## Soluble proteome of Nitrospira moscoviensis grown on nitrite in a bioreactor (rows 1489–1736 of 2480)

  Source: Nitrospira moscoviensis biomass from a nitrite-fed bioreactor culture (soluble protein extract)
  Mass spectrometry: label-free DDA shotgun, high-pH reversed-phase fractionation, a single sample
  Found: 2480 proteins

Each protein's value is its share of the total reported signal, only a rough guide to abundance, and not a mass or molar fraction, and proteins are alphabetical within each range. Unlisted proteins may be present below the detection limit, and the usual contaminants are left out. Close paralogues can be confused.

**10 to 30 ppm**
{"symbol": "ackA", "description": "Acetate kinase"}
{"symbol": "aroK", "description": "Shikimate kinase"}
{"symbol": "bioA", "description": "Adenosylmethionine-8-amino-7-oxononanoate aminotransferase"}
{"symbol": "bioB", "description": "Biotin synthase"}
{"symbol": "bkdAB", "description": "2-oxoisovalerate dehydrogenase beta subunit"}
{"symbol": "cdsA", "description": "Phosphatidate cytidylyltransferase"}
{"symbol": "cls", "description": "Phospholipase D Active site motif family protein"}
{"symbol": "coaBC", "description": "Coenzyme A biosynthesis bifunctional protein CoaBC"}
{"symbol": "cobL", "description": "Precorrin-6Y C(5 15)-methyltransferase (Decarboxylating)"}
{"symbol": "cysE", "description": "Serine acetyltransferase"}
{"symbol": "devS", "description": "CRISPR-associated protein Cas5/DevS"}
{"symbol": "dnaG", "description": "DNA primase"}
{"symbol": "era", "description": "GTPase Era"}
{"symbol": "exbB", "description": "Biopolymer transport protein exbB"}
{"symbol": "fdsG", "description": "Formate dehydrogenase gamma subunit"}
{"symbol": "fhs", "description": "Formate--tetrahydrofolate ligase"}
{"symbol": "galE", "description": "UDP-glucose 4-epimerase"}
{"symbol": "gppA", "description": "Exopolyphosphatase"}
{"symbol": "hisH", "description": "Imidazole glycerol phosphate synthase subunit HisH"}
{"symbol": "holA", "description": "Putative DNA polymerase III delta subunit"}
{"symbol": "holB", "description": "DNA polymerase III delta' subunit"}
{"symbol": "hoxA", "description": "Hydrogenase transcriptional regulatory protein HoxA"}
{"symbol": "hypB", "description": "Hydrogenase nickel incorporation protein HypB"}
{"symbol": "hypE", "description": "Hydrogenase maturation protein HypE"}
{"symbol": "ispB", "description": "Octaprenyl-diphosphate synthase"}
{"symbol": "maeA", "description": "Malate dehydrogenase (Oxaloacetate-decarboxylating)"}
{"symbol": "mntB", "description": "Manganese transport system ATPase component"}
{"symbol": "mobA", "description": "Probable molybdenum cofactor guanylyltransferase"}
{"symbol": "mscL", "description": "Large-conductance mechanosensitive channel"}
{"symbol": "nadA", "description": "Quinolinate synthase A"}
{"symbol": "nadC", "description": "Nicotinate-nucleotide diphosphorylase (Carboxylating)"}
{"symbol": "ndh", "description": "NADH dehydrogenase"}
{"symbol": "NITMOv2_0005", "description": "Uncharacterized protein"}
{"symbol": "NITMOv2_0010", "description": "DoxX family protein"}
{"symbol": "NITMOv2_0038", "description": "Putative Radical SAM protein"}
{"symbol": "NITMOv2_0041", "description": "Inositol-1-monophosphatase"}
{"symbol": "NITMOv2_0058", "description": "Dihydrolipoamide acetyltransferase component of pyruvate dehydrogenase complex"}
{"symbol": "NITMOv2_0063", "description": "Putative dioxygenase"}
{"symbol": "NITMOv2_0099", "description": "6-phosphogluconolactonase"}
{"symbol": "NITMOv2_0187", "description": "Uncharacterized protein"}
{"symbol": "NITMOv2_0190", "description": "HEAT repeat domain-containing protein"}
{"symbol": "NITMOv2_0197", "description": "Putative Leu/Ile/Val-binding protein periplasmic-binding component of ABC transport system"}
{"symbol": "NITMOv2_0274", "description": "6-phosphogluconolactonase"}
{"symbol": "NITMOv2_0305", "description": "N-acetyltransferase GCN5-related"}
{"symbol": "NITMOv2_0333", "description": "Putative HTH-type transcriptional regulator rrf2 family"}
{"symbol": "NITMOv2_0365", "description": "VCBS repeat-containing protein"}
{"symbol": "NITMOv2_0398", "description": "Zinc-ribbon domain-containing protein"}
{"symbol": "NITMOv2_0435", "description": "HyfR-type DNA-binding transcriptional activator (Modular protein)"}
{"symbol": "NITMOv2_0469", "description": "Protein SirB1 N-terminal domain-containing protein"}
{"symbol": "NITMOv2_0499", "description": "Radical SAM superfamily protein"}
{"symbol": "NITMOv2_0527", "description": "Zinc metalloprotease"}
{"symbol": "NITMOv2_0554", "description": "Putative TonB-dependent receptor"}
{"symbol": "NITMOv2_0578", "description": "Polymerase nucleotidyl transferase domain-containing protein"}
{"symbol": "NITMOv2_0585", "description": "Uncharacterized protein"}
{"symbol": "NITMOv2_0591", "description": "SCP2 domain-containing protein"}
{"symbol": "NITMOv2_0605", "description": "Putative sugar nucleotidyltransferase and phosphatidyltransferase (Bifunctional enzyme)"}
{"symbol": "NITMOv2_0607", "description": "Putative Heat shock protein Hsp20"}
{"symbol": "NITMOv2_0634", "description": "Putative Esterase beta-lactamase family"}
{"symbol": "NITMOv2_0685", "description": "Uncharacterized protein"}
{"symbol": "NITMOv2_0701", "description": "Rubrerythrin diiron-binding domain-containing protein"}
{"symbol": "NITMOv2_0702", "description": "Indoleamine 2,3-dioxygenase"}
{"symbol": "NITMOv2_0728", "description": "Radical SAM protein"}
{"symbol": "NITMOv2_0799", "description": "Peptidase S1C HtrA family"}
{"symbol": "NITMOv2_0818", "description": "DUF2203 domain-containing protein"}
{"symbol": "NITMOv2_0827", "description": "DUF4160 domain-containing protein"}
{"symbol": "NITMOv2_0909", "description": "Uncharacterized protein"}
{"symbol": "NITMOv2_0929", "description": "Bifunctional deaminase-reductase domain protein"}
{"symbol": "NITMOv2_0932", "description": "BrnT family toxin"}
{"symbol": "NITMOv2_0940", "description": "YCII-related domain-containing protein"}
{"symbol": "NITMOv2_0987", "description": "Sigma-54 dependent DNA-binding response regulator"}
{"symbol": "NITMOv2_0999", "description": "Lipoprotein"}
{"symbol": "NITMOv2_1049", "description": "Uncharacterized protein"}
{"symbol": "NITMOv2_1064", "description": "DUF3592 domain-containing protein"}
{"symbol": "NITMOv2_1071", "description": "Putative Amidohydrolase"}
{"symbol": "NITMOv2_1078", "description": "Putative DNA mismatch repair protein MutS family"}
{"symbol": "NITMOv2_1080", "description": "MOSC domain-containing protein"}
{"symbol": "NITMOv2_1129", "description": "Uncharacterized protein"}
{"symbol": "NITMOv2_1145", "description": "Uncharacterized protein"}
{"symbol": "NITMOv2_1165", "description": "Lipoprotein"}
{"symbol": "NITMOv2_1277", "description": "DprA winged helix domain-containing protein"}
{"symbol": "NITMOv2_1311", "description": "Uncharacterized protein"}
{"symbol": "NITMOv2_1331", "description": "Uncharacterized protein"}
{"symbol": "NITMOv2_1356", "description": "Potassium channel domain-containing protein"}
{"symbol": "NITMOv2_1396", "description": "T6SS Phospholipase effector Tle1-like catalytic domain-containing protein"}
{"symbol": "NITMOv2_1449", "description": "Uncharacterized protein"}
{"symbol": "NITMOv2_1459", "description": "N-6 DNA methylase"}
{"symbol": "NITMOv2_1481", "description": "CBS domain-containing protein"}
{"symbol": "NITMOv2_1542", "description": "Toxin-antitoxin system toxin component PIN family"}
{"symbol": "NITMOv2_1592", "description": "FAD-binding FR-type domain-containing protein"}
{"symbol": "NITMOv2_1603", "description": "Cob(I)yrinic acid a c-diamide adenosyltransferase (Modular protein)"}
{"symbol": "NITMOv2_1647", "description": "Rieske domain-containing protein"}
{"symbol": "NITMOv2_1648", "description": "NHL repeat protein"}
{"symbol": "NITMOv2_1662", "description": "HigA2-like helix-turn-helix domain-containing protein"}
{"symbol": "NITMOv2_1714", "description": "Transcriptional regulator AraC family"}
{"symbol": "NITMOv2_1751", "description": "Putative ABC transporter periplasmic substrate-binding protein MCE domain-containing"}
{"symbol": "NITMOv2_1818", "description": "Tetratricopeptide repeat protein"}
{"symbol": "NITMOv2_1850", "description": "Putative Response regulator"}
{"symbol": "NITMOv2_1853", "description": "HD-GYP domain-containing protein"}
{"symbol": "NITMOv2_1859", "description": "Putative Permease YjgP/YjgQ family"}
{"symbol": "NITMOv2_1877", "description": "YncE family protein"}
{"symbol": "NITMOv2_1884", "description": "Addiction module antitoxin RelB"}
{"symbol": "NITMOv2_1927", "description": "Sigma subunit DNA-directed RNA polymerase"}
{"symbol": "NITMOv2_1932", "description": "Uncharacterized protein"}
{"symbol": "NITMOv2_1984", "description": "Ribonuclease BN"}
{"symbol": "NITMOv2_1991", "description": "DUF2024 domain-containing protein"}
{"symbol": "NITMOv2_2007", "description": "Putative Molecular chaperone"}
{"symbol": "NITMOv2_2036", "description": "Putative Oxidoreductase with FAD/NAD(P)-binding domain"}
{"symbol": "NITMOv2_2053", "description": "Putative Ribosomal RNA small subunit methyltransferase D"}
{"symbol": "NITMOv2_2056", "description": "MPN domain-containing protein"}
{"symbol": "NITMOv2_2062", "description": "Uncharacterized protein"}
{"symbol": "NITMOv2_2076", "description": "Uncharacterized protein"}
{"symbol": "NITMOv2_2080", "description": "Stress-induced protein"}
{"symbol": "NITMOv2_2097", "description": "J domain-containing protein"}
{"symbol": "NITMOv2_2112", "description": "Type II secretion system protein GspN"}
{"symbol": "NITMOv2_2123", "description": "Lipoprotein"}
{"symbol": "NITMOv2_2252", "description": "Uncharacterized protein"}
{"symbol": "NITMOv2_2258", "description": "YcfA family protein"}
{"symbol": "NITMOv2_2293", "description": "Lipoprotein"}
{"symbol": "NITMOv2_2319", "description": "Putative Nudix hydrolase MutT family"}
{"symbol": "NITMOv2_2369", "description": "Uncharacterized protein"}
{"symbol": "NITMOv2_2392", "description": "Polymerase nucleotidyl transferase domain-containing protein"}
{"symbol": "NITMOv2_2406", "description": "Uncharacterized protein"}
{"symbol": "NITMOv2_2407", "description": "Multidrug resistance ABC transporter ATP-binding and permease"}
{"symbol": "NITMOv2_2409", "description": "HEAT repeat domain-containing protein"}
{"symbol": "NITMOv2_2424", "description": "Putative Steroid Delta-isomerase"}
{"symbol": "NITMOv2_2444", "description": "Uncharacterized protein"}
{"symbol": "NITMOv2_2447", "description": "Uncharacterized protein"}
{"symbol": "NITMOv2_2449", "description": "Glycosyl transferase family 28 C-terminal domain-containing protein"}
{"symbol": "NITMOv2_2473", "description": "Putative Biotin-(Acetyl-CoA-carboxylase) ligase"}
{"symbol": "NITMOv2_2495", "description": "Putative Trehalose-phosphatase"}
{"symbol": "NITMOv2_2497", "description": "Uncharacterized protein"}
{"symbol": "NITMOv2_2506", "description": "Uncharacterized protein"}
{"symbol": "NITMOv2_2522", "description": "Nucleotidyltransferase"}
{"symbol": "NITMOv2_2532", "description": "Uncharacterized protein"}
{"symbol": "NITMOv2_2741", "description": "Polymerase beta nucleotidyltransferase domain-containing protein"}
{"symbol": "NITMOv2_2790", "description": "Antitoxin FitA-like ribbon-helix-helix domain-containing protein"}
{"symbol": "NITMOv2_3010", "description": "Transcriptional regulator AbrB family"}
{"symbol": "NITMOv2_3034", "description": "Putative zinc-finger domain-containing protein"}
{"symbol": "NITMOv2_3131", "description": "HTH cro/C1-type domain-containing protein"}
{"symbol": "NITMOv2_3141", "description": "Putative PIN domain protein"}
{"symbol": "NITMOv2_3200", "description": "Putative Copper-containing nitrite reductase (NO-forming)"}
{"symbol": "NITMOv2_3202", "description": "Solute-binding protein family 3/N-terminal domain-containing protein"}
{"symbol": "NITMOv2_3217", "description": "Putative Proline iminopeptidase"}
{"symbol": "NITMOv2_3256", "description": "Putative Sensor histidine kinase"}
{"symbol": "NITMOv2_3277", "description": "Putative Transcriptional regulator Crp/Fnr family"}
{"symbol": "NITMOv2_3282", "description": "Antitoxin"}
{"symbol": "NITMOv2_3283", "description": "PIN domain-containing protein"}
{"symbol": "NITMOv2_3330", "description": "Nucleotidyltransferase family protein"}
{"symbol": "NITMOv2_3343", "description": "Putative Helicase"}
{"symbol": "NITMOv2_3366", "description": "LysM domain-containing protein"}
{"symbol": "NITMOv2_3375", "description": "Glycosyltransferase RgtA/B/C/D-like domain-containing protein"}
{"symbol": "NITMOv2_3379", "description": "Glycosyl transferase group 1"}
{"symbol": "NITMOv2_3383", "description": "Uncharacterized protein"}
{"symbol": "NITMOv2_3387", "description": "Carrier domain-containing protein"}
{"symbol": "NITMOv2_3391", "description": "Putative methyltransferase"}
{"symbol": "NITMOv2_3394", "description": "Asparagine synthetase"}
{"symbol": "NITMOv2_3414", "description": "Porin"}
{"symbol": "NITMOv2_3416", "description": "Putative Polysaccharide export protein"}
{"symbol": "NITMOv2_3486", "description": "Putative NAD-dependent epimerase/dehydratase"}
{"symbol": "NITMOv2_3496", "description": "Methyltransferase type 11 domain-containing protein"}
{"symbol": "NITMOv2_3504", "description": "Spore protein YkvP/CgeB glycosyl transferase-like domain-containing protein"}
{"symbol": "NITMOv2_3507", "description": "Glycosyl transferase family 1 domain-containing protein"}
{"symbol": "NITMOv2_3508", "description": "ABC transporter related protein"}
{"symbol": "NITMOv2_3511", "description": "S23 ribosomal protein"}
{"symbol": "NITMOv2_3514", "description": "Putative Glycosyl transferase group 1"}
{"symbol": "NITMOv2_3521", "description": "Methyltransferase type 11 domain-containing protein"}
{"symbol": "NITMOv2_3562", "description": "UPF0102 protein NITMOv2_3562"}
{"symbol": "NITMOv2_3592", "description": "DUF433 domain-containing protein"}
{"symbol": "NITMOv2_3593", "description": "PDZ domain-containing protein"}
{"symbol": "NITMOv2_3594", "description": "UPF0301 protein NITMOv2_3594"}
{"symbol": "NITMOv2_3599", "description": "Histone deacetylase domain-containing protein"}
{"symbol": "NITMOv2_3656", "description": "HEAT repeat domain-containing protein"}
{"symbol": "NITMOv2_3658", "description": "Uncharacterized protein"}
{"symbol": "NITMOv2_3667", "description": "NFACT RNA-binding domain-containing protein"}
{"symbol": "NITMOv2_3674", "description": "Cytochrome c-type protein"}
{"symbol": "NITMOv2_3708", "description": "BFN domain-containing protein"}
{"symbol": "NITMOv2_3729", "description": "Protein argonaute"}
{"symbol": "NITMOv2_3748", "description": "Putative Thiamine biosynthesis protein ThiS"}
{"symbol": "NITMOv2_3749", "description": "Putative Sensor histidine kinase"}
{"symbol": "NITMOv2_3783", "description": "Cytochrome c domain-containing protein"}
{"symbol": "NITMOv2_3832", "description": "Putative Regulatory protein FmdB family"}
{"symbol": "NITMOv2_3837", "description": "AB hydrolase-1 domain-containing protein"}
{"symbol": "NITMOv2_3869", "description": "Maltokinase"}
{"symbol": "NITMOv2_3892", "description": "D-xylulose 5-phosphate/D-fructose 6-phosphate phosphoketolase"}
{"symbol": "NITMOv2_3916", "description": "PilZ domain-containing protein"}
{"symbol": "NITMOv2_3926", "description": "YcfA family protein"}
{"symbol": "NITMOv2_3930", "description": "Uncharacterized protein"}
{"symbol": "NITMOv2_3970", "description": "DUF1207 domain-containing protein"}
{"symbol": "NITMOv2_3980", "description": "Cytochrome c"}
{"symbol": "NITMOv2_3990", "description": "Putative Response regulator CheY-like"}
{"symbol": "NITMOv2_4014", "description": "Uncharacterized protein"}
{"symbol": "NITMOv2_4036", "description": "Putative Histidine kinase"}
{"symbol": "NITMOv2_4058", "description": "Replication-associated recombination protein A"}
{"symbol": "NITMOv2_4084", "description": "Glycosyltransferase"}
{"symbol": "NITMOv2_4093", "description": "Putative Histidine kinase"}
{"symbol": "NITMOv2_4135", "description": "Uncharacterized protein"}
{"symbol": "NITMOv2_4176", "description": "Putative Zn-dependent peptidase M16 family"}
{"symbol": "NITMOv2_4227", "description": "DsrE family protein"}
{"symbol": "NITMOv2_4232", "description": "DNA-binding transcriptional regulator tetR-type"}
{"symbol": "NITMOv2_4294", "description": "Putative ABC-type transport system ATPase and permease component"}
{"symbol": "NITMOv2_4296", "description": "Pseudouridine synthase"}
{"symbol": "NITMOv2_4318", "description": "Putative Transcription factor IscR"}
{"symbol": "NITMOv2_4336", "description": "Nucleotidyl transferase AbiEii/AbiGii toxin family protein"}
{"symbol": "NITMOv2_4344", "description": "MoaD/ThiS family protein"}
{"symbol": "NITMOv2_4348", "description": "YkgJ family cysteine cluster protein"}
{"symbol": "NITMOv2_4354", "description": "HicB-like antitoxin of toxin-antitoxin system domain-containing protein"}
{"symbol": "NITMOv2_4368", "description": "Fido domain-containing protein"}
{"symbol": "NITMOv2_4414", "description": "IrrE N-terminal-like domain-containing protein"}
{"symbol": "NITMOv2_4438", "description": "TolB protein"}
{"symbol": "NITMOv2_4440", "description": "Putative Response regulator CheY-like"}
{"symbol": "NITMOv2_4462", "description": "Transcriptional regulator MerR family"}
{"symbol": "NITMOv2_4489", "description": "DUF192 domain-containing protein"}
{"symbol": "NITMOv2_4526", "description": "Sulfatase-modifying factor enzyme-like domain-containing protein"}
{"symbol": "NITMOv2_4544", "description": "Lipid/polyisoprenoid-binding YceI-like domain-containing protein"}
{"symbol": "NITMOv2_4581", "description": "Lipoprotein"}
{"symbol": "NITMOv2_4610", "description": "Uncharacterized protein"}
{"symbol": "NITMOv2_4715", "description": "Lipoprotein SmpA/OmlA domain-containing protein"}
{"symbol": "NITMOv2_4758", "description": "Uncharacterized protein"}
{"symbol": "NITMOv2_4800", "description": "Uncharacterized protein"}
{"symbol": "NITMOv2_4818", "description": "6-phosphogluconate dehydrogenase"}
{"symbol": "NITMOv2_4843", "description": "Uncharacterized protein"}
{"symbol": "nuoE", "description": "NADH-quinone oxidoreductase subunit E"}
{"symbol": "panD", "description": "Aspartate 1-decarboxylase"}
{"symbol": "pilH", "description": "Protein PilH"}
{"symbol": "pmtA", "description": "Phosphatidylethanolamine N-methyltransferase"}
{"symbol": "pncA", "description": "Nicotine deamidase"}
{"symbol": "prpD", "description": "2-methylcitrate dehydratase"}
{"symbol": "psd", "description": "Phosphatidylserine decarboxylase proenzyme"}
{"symbol": "pstS", "description": "Phosphate ABC transporter periplasmic phosphate-binding protein"}
{"symbol": "purB", "description": "Adenylosuccinate lyase"}
{"symbol": "queA", "description": "S-adenosylmethionine:tRNA ribosyltransferase-isomerase"}
{"symbol": "queC", "description": "7-cyano-7-deazaguanine synthase"}
{"symbol": "queF", "description": "NADPH-dependent 7-cyano-7-deazaguanine reductase"}
{"symbol": "rffH", "description": "Glucose-1-phosphate thymidylyltransferase"}
{"symbol": "rimI", "description": "Ribosomal-protein-alanine N-acetyltransferase"}
{"symbol": "rpmH", "description": "50S ribosomal protein L34"}
{"symbol": "rsbT", "description": "Serine/threonine-protein kinase RsbT"}
{"symbol": "rsmA", "description": "Ribosomal RNA small subunit methyltransferase A"}
{"symbol": "secE", "description": "Protein translocase subunit SecE"}
{"symbol": "tilS", "description": "tRNA(Ile)-lysidine synthase"}
{"symbol": "trmD", "description": "tRNA (guanine-N(1)-)-methyltransferase"}
{"symbol": "trpA", "description": "Tryptophan synthase alpha chain"}
{"symbol": "truB", "description": "tRNA pseudouridine synthase B"}
{"symbol": "udgA", "description": "Uracil-DNA glycosylase"}
{"symbol": "waaA", "description": "3-deoxy-D-manno-octulosonic-acid transferase"}
{"symbol": "waaE", "description": "Lipopolysaccharide core biosynthesis glycosyltransferase WaaE"}
{"symbol": "yajC", "description": "Preprotein translocase subunit YajC"}
{"symbol": "ydaO", "description": "Putative amino acid permease YdaO"}